Elongation factor Tu (tuf) in Staphylococcus aureus

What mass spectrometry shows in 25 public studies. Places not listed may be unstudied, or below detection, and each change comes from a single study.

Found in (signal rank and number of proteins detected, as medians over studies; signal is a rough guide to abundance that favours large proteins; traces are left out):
- cultured cells: rank 2 of 1300 (20 studies, middle half 1 to 8)
- kidney abscess (Mus musculus with Staphylococcus aureus): rank 420 of 2100 (1 study)
- abscess interface (Mus musculus with Staphylococcus aureus): rank 670 of 2200 (1 study)

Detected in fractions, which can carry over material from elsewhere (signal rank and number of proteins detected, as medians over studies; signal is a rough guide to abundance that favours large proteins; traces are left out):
- cultured cells, cell surface: rank 7 of 560 (3 studies, 3 to 8)
- cultured cells, culture medium: rank 53 of 550 (4 studies, 3 to 58)

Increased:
- culture supernatant (secretome) of methicillin-resistant Staphylococcus aureus MRSA-1369 grown in chemically defined medium; SS1045B (0.5 uM, 18 h) vs DMSO vehicle: 3× (n=3)

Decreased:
- ciprofloxacin-resistant Staphylococcus aureus (strain NCTC 8325 background); A549 cell infection environment vs TSB medium: 1.7× (n=3)
- ciprofloxacin-sensitive Staphylococcus aureus (strain NCTC 8325 background); A549 cell infection environment vs TSB medium: 1.9× (n=3)
- secreted proteins from Staphylococcus aureus USA300 LAC cultures grown in TSB; 6 h vs 3 h of growth: 1.7× (n=4)
- Staphylococcus aureus USA300 JE2 cultures in BHI broth; cefazolin (16 µg/mL) vs untreated: 1.6× (n=3)

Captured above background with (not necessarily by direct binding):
- Staphylococcus aureus USA300 Lac (JE2) cells, UV-irradiated, biotin-clicked and streptavidin-enriched; 6 µM L15 probe vs DMSO: 2.2× (n=4)

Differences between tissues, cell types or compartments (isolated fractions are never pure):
- Mus musculus; abscess vs cortex, 4 days post infection: quantified only in Abscess 4 dpi (n=3)

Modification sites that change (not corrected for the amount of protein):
- S174 phosphorylation (Q2G0N0): Staphylococcus aureus NCTC 8325 cells; acidic pH 5.5 vs pH 7.4, wild type: 2.7× lower (n=4)
- S220 phosphorylation (Q2G0N0): Staphylococcus aureus NCTC 8325 cells; stp deletion vs wild type, both at pH 5.5: 2.1× lower (n=4)
- S313 phosphorylation (Q2G0N0): Staphylococcus aureus cultures exposed to acidic DMEM; stp deletion vs wild type: 1.6× lower (n=4)
- S386 phosphorylation (Q2G0N0): Staphylococcus aureus NCTC 8325 cells; acidic pH 5.5 vs pH 7.4, wild type: 2.1× lower (n=4)
- T222 phosphorylation (Q2G0N0): Staphylococcus aureus NCTC 8325 cells; acidic pH 5.5 vs pH 7.4, wild type: 3.4× lower (n=4)
- T34 phosphorylation (Q2G0N0): Staphylococcus aureus cultures exposed to acidic DMEM; stp deletion vs wild type: 6.1× higher (n=4)
- T34 phosphorylation (Q2G0N0): Staphylococcus aureus NCTC 8325 cells; stp deletion vs wild type, both at pH 5.5: 2.5× higher (n=4)
- T383 phosphorylation (Q2G0N0): Staphylococcus aureus NCTC 8325 cells; stp deletion vs wild type, both at pH 5.5: 1.7× lower (n=4)
- T383 phosphorylation (Q2G0N0): Staphylococcus aureus NCTC 8325 cells; acidic pH 5.5 vs pH 7.4, wild type: 1.7× lower (n=4)
- T62 phosphorylation (Q2G0N0): Staphylococcus aureus cultures exposed to acidic DMEM; stp deletion vs wild type: 1.7× higher (n=4)
- Y268 phosphorylation (Q2G0N0): Staphylococcus aureus NCTC 8325 cells; acidic pH 5.5 vs pH 7.4, wild type: 1.7× higher (n=4)